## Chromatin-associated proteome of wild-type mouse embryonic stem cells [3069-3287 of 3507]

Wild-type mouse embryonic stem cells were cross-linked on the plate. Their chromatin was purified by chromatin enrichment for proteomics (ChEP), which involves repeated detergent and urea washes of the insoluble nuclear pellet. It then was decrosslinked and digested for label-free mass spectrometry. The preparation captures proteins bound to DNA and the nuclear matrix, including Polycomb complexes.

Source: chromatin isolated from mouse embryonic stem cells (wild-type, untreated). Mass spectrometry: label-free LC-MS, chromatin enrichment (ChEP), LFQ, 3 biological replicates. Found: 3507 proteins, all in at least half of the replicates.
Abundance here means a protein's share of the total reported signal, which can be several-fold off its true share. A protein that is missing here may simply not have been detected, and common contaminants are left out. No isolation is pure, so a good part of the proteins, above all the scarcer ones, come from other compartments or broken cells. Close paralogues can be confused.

Gene	Name	Amount (ppm)	Annotated in
Leng1	Leukocyte receptor cluster member 1 homolog	8.3	
Arhgef2	Rho guanine nucleotide exchange factor 2	8.3	cytoplasm and cytoskeleton
Tom1	Target of Myb1 membrane trafficking protein	8.2	cytoplasm and endosome membrane
Eif2d	Eukaryotic translation initiation factor 2D	8.2	cytoplasm
Ahcyl1	S-adenosylhomocysteine hydrolase-like protein 1	8.2	endoplasmic reticulum and cytoplasm
Gemin2	Gem-associated protein 2	8.2	nucleus and gem
Cep120	Centrosomal protein of 120 kDa	8.1	cytoplasm and cytoskeleton
Reps1	RalBP1-associated Eps domain-containing protein 1	8.1	membrane and clathrin-coated pit
Top3b	DNA topoisomerase 3-beta-1	8.1	
Rab5a	Ras-related protein Rab-5A	8.1	cell membrane and early endosome membrane
Thap4	Peroxynitrite isomerase THAP4	8.1	cytoplasm and nucleus
Pwwp2a	PWWP domain-containing protein 2A	8.1	nucleus
Zswim3	Zinc finger SWIM domain-containing protein 3	8.1	
Cbl	E3 ubiquitin-protein ligase CBL	8.1	cytoplasm and cell membrane
Ap3d1	AP-3 complex subunit delta-1	8.1	cytoplasm and Golgi
Kti12	Protein KTI12 homolog	8.1	
Med7	Mediator of RNA polymerase II transcription subunit 7	8	nucleus
Tmem265	Transmembrane protein 265	8	
Sh3bgrl3	SH3 domain-binding glutamic acid-rich-like protein 3	8	cytoplasm and cytosol
Asxl2	Putative Polycomb group protein ASXL2	8	nucleus
Zfand6	AN1-type zinc finger protein 6	8	cytoplasm
Aldh2	Aldehyde dehydrogenase, mitochondrial	8	mitochondrion
G2e3	G2/M phase-specific E3 ubiquitin-protein ligase	7.9	nucleus and nucleolus
Klf9	Krueppel-like factor 9	7.9	nucleus
Gsk3a	Glycogen synthase kinase-3 alpha	7.9	
Rnf7	RING-box protein 2	7.9	cytoplasm and nucleus
Riok2	Serine/threonine-protein kinase RIO2	7.9	cytoplasm
Nkapd1	NKAP domain containing 1	7.8	
Med10	Mediator of RNA polymerase II transcription subunit 10	7.8	nucleus
Gga3	ADP-ribosylation factor-binding protein GGA3	7.8	Golgi and endosome membrane
Sec63	Translocation protein SEC63 homolog	7.8	endoplasmic reticulum
Prkcd	Protein kinase C delta type	7.8	cytoplasm and perinuclear region
Cdk5rap3	CDK5 regulatory subunit-associated protein 3	7.8	endoplasmic reticulum and cytoplasm
Rad51c	DNA repair protein RAD51 homolog 3	7.8	nucleus and cytoplasm
Mafg	Transcription factor MafG	7.8	nucleus
Stk35	Serine/threonine-protein kinase 35	7.8	nucleus and nucleolus
Znrd2	Protein ZNRD2	7.8	cytoplasm
Ccdc22	Coiled-coil domain-containing protein 22	7.8	endosome and cytoplasm
Zcrb1	Zinc finger CCHC-type and RNA-binding motif-containing protein 1	7.8	nucleus and nucleoplasm
Zfp617	Zfp617 protein	7.8	
Dpm1	Dolichol-phosphate mannosyltransferase subunit 1	7.8	endoplasmic reticulum
Snapc3	snRNA-activating protein complex subunit 3	7.8	nucleus
Ccdc9	Coiled-coil domain-containing protein 9	7.7	
Snx18	Sorting nexin-18	7.7	endomembrane system and endosome membrane
Coro7	Coronin-7	7.7	Golgi and cytoplasmic vesicle
Nedd1	Protein NEDD1	7.7	cytoplasm and cytoskeleton
Rchy1	RING finger and CHY zinc finger domain-containing protein 1	7.7	nucleus and cytoplasm
Taok1	Serine/threonine-protein kinase TAO1	7.7	cytoplasm
Fhip2a	FHF complex subunit HOOK interacting protein 2A	7.7	
Fbxo11	F-box only protein 11	7.7	nucleus and chromosome
Gnpda1	Glucosamine-6-phosphate deaminase 1	7.7	cytoplasm
Urah	5-hydroxyisourate hydrolase	7.6	peroxisome
Zeb1	Zinc finger E-box-binding homeobox 1	7.6	nucleus
Xaf1	XIAP-associated factor 1	7.6	cytoplasm and nucleus
Arpc3	Actin-related protein 2/3 complex subunit 3	7.6	cytoplasm and cytoskeleton
Gemin6	Gem-associated protein 6	7.6	nucleus and nucleoplasm
Llgl2	LLGL scribble cell polarity complex component 2	7.6	cytoplasm
Pepd	Xaa-Pro dipeptidase	7.6	
Ppp6c	Serine/threonine-protein phosphatase 6 catalytic subunit	7.5	mitochondrion and cytoplasm
Usf1	Upstream stimulatory factor 1	7.5	nucleus
Znf592	Zinc finger protein 592	7.5	nucleus
Atox1	Copper transport protein ATOX1	7.5	
Faim	Fas apoptotic inhibitory molecule 1	7.5	cytoplasm
Tubb6	Tubulin beta-6 chain	7.5	cytoplasm and cytoskeleton
Ube2r2	Ubiquitin-conjugating enzyme E2 R2	7.5	
Phc2	Polyhomeotic-like protein 2	7.5	nucleus
Ltn1	E3 ubiquitin-protein ligase listerin	7.5	cytoplasm and cytosol
Lss	Lanosterol synthase	7.4	endoplasmic reticulum
Eif4enif1	Eukaryotic translation initiation factor 4E transporter	7.4	cytoplasm and nucleus
Atf7ip2	Activating transcription factor 7-interacting protein 2	7.4	nucleus
Rpp25	Ribonuclease P protein subunit p25	7.4	nucleus and nucleolus
Spcs2	Signal peptidase complex subunit 2	7.4	endoplasmic reticulum
Bicra	BRD4-interacting chromatin-remodeling complex-associated protein	7.4	nucleus
Ncdn	Neurochondrin	7.4	cytoplasm and cytosol
Tead4	Transcriptional enhancer factor TEF-3	7.3	nucleus
Foxd3	Forkhead box protein D3	7.3	nucleus
Nucb1	Nucleobindin-1	7.3	Golgi and cytoplasm
Esyt1	Extended synaptotagmin-1	7.3	endoplasmic reticulum and cell membrane
Polr3k	DNA-directed RNA polymerase III subunit RPC10	7.3	nucleus
Hagh	Hydroxyacylglutathione hydrolase, mitochondrial	7.3	mitochondrion and cytoplasm
Suv39h1	Histone-lysine N-methyltransferase SUV39H1	7.3	nucleus and nucleoplasm
Nsdhl	Sterol-4-alpha-carboxylate 3-dehydrogenase, decarboxylating	7.3	endoplasmic reticulum and lipid droplet
Hdac4	Histone deacetylase 4	7.3	nucleus and cytoplasm
Arhgap5	Rho GTPase-activating protein 5	7.2	cytoplasm and cell membrane
Ecd	Protein ecdysoneless homolog	7.2	cytoplasm and nucleus
Clk4	Dual specificity protein kinase CLK4	7.2	nucleus
Gas2l3	GAS2-like protein 3	7.2	cytoplasm and cytoskeleton
Snx9	Sorting nexin-9	7.2	cytoplasmic vesicle membrane and cell membrane
Isoc1	Isochorismatase domain-containing protein 1	7.2	
Apex2	DNA-(apurinic or apyrimidinic site) endonuclease 2	7.2	nucleus and cytoplasm
Rnpep	Aminopeptidase B	7.1	secreted
Vcf1	VCP nuclear cofactor family member 1	7.1	
Mutyh	Adenine DNA glycosylase	7.1	nucleus and mitochondrion
Mad2l1bp	MAD2L1-binding protein	7.1	nucleus and nucleoplasm
Itch	E3 ubiquitin-protein ligase Itchy	7.1	cell membrane and cytoplasm
Ermp1	Endoplasmic reticulum metallopeptidase 1	7.1	endoplasmic reticulum
Hexim2	Protein HEXIM2	7	nucleus
Ppip5k2	Inositol hexakisphosphate and diphosphoinositol-pentakisphosphate kinase 2	7	cytoplasm and cytosol
Mpi	Mannose-6-phosphate isomerase	7	cytoplasm
Kat6a	Histone acetyltransferase KAT6A	7	nucleus and nucleolus
Zfp105	Zinc finger protein 105	7	
Mkln1	Muskelin	7	cytoplasm and cytosol
S100a10	Protein S100-A10	7	
Tacc2	Transforming acidic coiled-coil-containing protein 2	7	cytoplasm and nucleus
Gmfb	Glia maturation factor beta	7	
Washc5	WASH complex subunit 5	6.9	cytoplasm and cytosol
Eras	GTPase ERas	6.9	cell membrane
Fan1	Fanconi-associated nuclease 1	6.9	nucleus
Bcl10	B-cell lymphoma/leukemia 10	6.9	cytoplasm and membrane raft
Sh3bp1	SH3 domain-binding protein 1	6.9	cell projection and cell junction
Necap1	Adaptin ear-binding coat-associated protein 1	6.9	cytoplasmic vesicle and clathrin-coated vesicle membrane
Sox13	Transcription factor SOX-13	6.9	nucleus and cytoplasm
Nr2c2	Nuclear receptor subfamily 2 group C member 2	6.9	nucleus
Helb	DNA helicase B	6.9	nucleus and cytoplasm
Aldh7a1	Alpha-aminoadipic semialdehyde dehydrogenase	6.9	cytoplasm and cytosol
Fbxo22	F-box only protein 22	6.9	cytoplasm and myofibril
Erlin2	Erlin-2	6.8	endoplasmic reticulum
Fzr1	Fizzy-related protein homolog	6.8	
Hbs1l	HBS1-like protein	6.8	cytoplasm
Rnf4	E3 ubiquitin-protein ligase RNF4	6.8	cytoplasm and nucleus
Med13l	Mediator of RNA polymerase II transcription subunit 13-like	6.8	nucleus
Cenpk	Centromere protein K	6.8	nucleus and chromosome
Pakap	PALM2-AKAP2 fusion protein	6.7	apical cell membrane
Eno3	Beta-enolase	6.7	cytoplasm
Wdr45b	WD repeat domain phosphoinositide-interacting protein 3	6.7	preautophagosomal structure and lysosome
Bcorl1	BCL-6 corepressor-like protein 1	6.7	nucleus
Trerf1	Transcriptional-regulating factor 1	6.7	nucleus
Aplf	Aprataxin and PNK-like factor	6.7	nucleus and chromosome
Cep85	Centrosomal protein of 85 kDa	6.6	cytoplasm and cytoskeleton
Ipo13	Importin-13	6.6	cytoplasm and nucleus
Ptms	Parathymosin	6.6	
Cdkn2aipnl	CDKN2AIP N-terminal-like protein	6.6	
Tgif2	Homeobox protein TGIF2	6.6	nucleus
Lsm12	Protein LSM12	6.6	cytoplasm
Camsap3	Calmodulin-regulated spectrin-associated protein 3	6.6	cytoplasm and cytoskeleton
Uri1	Unconventional prefoldin RPB5 interactor	6.6	nucleus and cytoplasm
Gid8	Glucose-induced degradation protein 8 homolog	6.5	cytoplasm and nucleus
Kctd1	Potassium channel tetramerisation domain containing 1	6.5	
Exoc2	Exocyst complex component 2	6.5	midbody and midbody ring
F6S6M1		6.5	
Capns1	Calpain small subunit 1	6.5	cytoplasm and cell membrane
Chmp3	Charged multivesicular body protein 3	6.5	cytoplasm and cytosol
Ube2q1	Ubiquitin-conjugating enzyme E2 Q1	6.4	nucleus and cell projection
Srp54	Signal recognition particle subunit SRP54	6.4	nucleus and cytoplasm
Camk2g	Calcium/calmodulin-dependent protein kinase type II subunit gamma	6.4	sarcoplasmic reticulum membrane
Patl1	Protein PAT1 homolog 1	6.4	cytoplasm and p-body
Fbrs	Probable fibrosin-1	6.4	
Adprs	ADP-ribosylhydrolase ARH3	6.4	nucleus and cytoplasm
Arfgap1	ADP-ribosylation factor GTPase-activating protein 1	6.4	cytoplasm and Golgi
Hsf1	Heat shock factor protein 1	6.4	nucleus and cytoplasm
Spast	Spastin	6.4	membrane and endoplasmic reticulum
Hdac6	Protein deacetylase HDAC6	6.4	cytoplasm and cytoskeleton
Dapk3	Death-associated protein kinase 3	6.3	nucleus and pml body
Tmem33	Transmembrane protein 33	6.3	endoplasmic reticulum and melanosome
Nrm	Nurim	6.3	nucleus
Snx27	Sorting nexin-27	6.3	early endosome membrane and cytoplasm
Fam98a	Protein FAM98A	6.3	
Tradd	Tumor necrosis factor receptor type 1-associated DEATH domain protein	6.3	nucleus and cytoplasm
Chmp4c	Charged multivesicular body protein 4c	6.3	cytoplasm and cytosol
Dynlt1	Dynein light chain Tctex-type 1	6.2	Golgi and cytoplasm
Arfip1	Arfaptin-1	6.2	Golgi
Psmb4	Proteasome subunit beta type-4	6.2	cytoplasm and nucleus
Midn	Midnolin	6.2	nucleus and cytoplasm
Epn1	Epsin-1	6.2	cytoplasm and cell membrane
Eif2b2	Translation initiation factor eIF2B subunit beta	6.2	cytoplasm and cytosol
Nudt9	ADP-ribose pyrophosphatase, mitochondrial	6.2	mitochondrion
Fancm	Fanconi anemia group M protein homolog	6.2	nucleus
Foxj3	Forkhead box protein J3	6.2	nucleus
Vdac2	Non-selective voltage-gated ion channel VDAC2	6.2	mitochondrion and membrane
Itsn2	Intersectin-2	6.2	cytoplasm
Zfp37	Zinc finger protein 37	6.2	nucleus
Rabgap1	Rab GTPase-activating protein 1	6.1	cytoplasm and cytosol
Fam118a	Protein FAM118A	6.1	membrane
Gclc	Glutamate--cysteine ligase catalytic subunit	6.1	
Cnot2	CCR4-NOT transcription complex subunit 2	6.1	cytoplasm and nucleus
Atl2	Atlastin-2	6.1	endoplasmic reticulum
Pfdn4	Prefoldin subunit 4	6.1	
Cep68	Centrosomal protein of 68 kDa	6	cytoplasm and cytoskeleton
Vps4a	Vacuolar protein sorting-associated protein 4A	6	late endosome membrane and midbody
Plcg2	1-phosphatidylinositol 4,5-bisphosphate phosphodiesterase gamma-2	6	membrane raft
Stx5	Syntaxin-5	6	endoplasmic reticulum and Golgi
Dcaf5	DDB1- and CUL4-associated factor 5	6	
Gm10323		6	
Trip10	Cdc42-interacting protein 4	6	cytoplasm and cytoskeleton
Ascc3	Activating signal cointegrator 1 complex subunit 3	5.9	nucleus and cytoplasm
Tdrp	Testis development-related protein	5.9	nucleus and cytoplasm
Nr2f6	Nuclear receptor subfamily 2 group F member 6	5.9	nucleus
Zfp1004	Zinc finger protein 1004	5.9	
Bex1	Protein BEX1	5.9	nucleus and cytoplasm
Drg1	Developmentally-regulated GTP-binding protein 1	5.9	nucleus and cytoplasm
Ppp1r21	Protein phosphatase 1 regulatory subunit 21	5.9	early endosome
Med6	Mediator of RNA polymerase II transcription subunit 6	5.9	nucleus
Lrch1	Leucine-rich repeat and calponin homology domain-containing protein 1	5.9	cytoplasm
Haus1	HAUS augmin-like complex subunit 1	5.8	cytoplasm and cytoskeleton
Ubxn4	UBX domain-containing protein 4	5.8	endoplasmic reticulum and nucleus
Noct	Nocturnin	5.8	cytoplasm and nucleus
Tspyl1	Testis-specific Y-encoded-like protein 1	5.8	nucleus and nucleolus
Sugp2	SURP and G-patch domain-containing protein 2	5.8	nucleus
Rnf216	E3 ubiquitin-protein ligase RNF216	5.7	cytoplasm and cytoplasmic vesicle
Ppp2r5a	Serine/threonine-protein phosphatase 2A 56 kDa regulatory subunit alpha isoform	5.7	cytoplasm and nucleus
Flad1	FAD synthase	5.7	cytoplasm
Eef1e1	Eukaryotic translation elongation factor 1 epsilon-1	5.7	cytoplasm and nucleus
Itpr1	Inositol 1,4,5-trisphosphate-gated calcium channel ITPR1	5.7	endoplasmic reticulum and cytoplasmic vesicle
Cntrob	Centrobin	5.7	cytoplasm and cytoskeleton
Zfp41	Zinc finger protein 41	5.7	nucleus
Rbm47	RNA-binding protein 47	5.7	nucleus and cytoplasm
Dph6	Diphthine--ammonia ligase	5.7	
Tm9sf3	Transmembrane 9 superfamily member 3	5.7	membrane
Golph3	Golgi phosphoprotein 3	5.7	Golgi and mitochondrion
Skic2	Superkiller complex protein 2	5.6	nucleus and cytoplasm
Rbbp8	DNA endonuclease RBBP8	5.6	nucleus and chromosome
Scnm1	Sodium channel modifier 1	5.6	nucleus and nucleoplasm
Zfp819	Zinc finger protein 819	5.6	
Rab3gap1	Rab3 GTPase-activating protein catalytic subunit	5.6	cytoplasm and endoplasmic reticulum
Atg4b	Cysteine protease ATG4B	5.6	cytoplasm and cytosol
Angel2	Protein angel homolog 2	5.6	
Vps33b	Vacuolar protein sorting-associated protein 33B	5.6	late endosome membrane and lysosome
Tent2	Poly(A) RNA polymerase GLD2	5.5	cytoplasm and nucleus
Pdcd10	Programmed cell death protein 10	5.5	cytoplasm and Golgi